== Methylurea ==

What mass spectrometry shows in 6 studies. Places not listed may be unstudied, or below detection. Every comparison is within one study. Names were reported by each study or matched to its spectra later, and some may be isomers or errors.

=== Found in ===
• urine (Homo sapiens)	3 studies
• skeletal muscle (Bos taurus)	1 study
• blood plasma (Homo sapiens)	1 study
• feces (microbial community with Homo sapiens)	1 study

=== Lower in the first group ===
• 4-day vegetarian diet vs habitual omnivorous diet, in urine of healthy omnivorous adult women: 1.5x (n=35)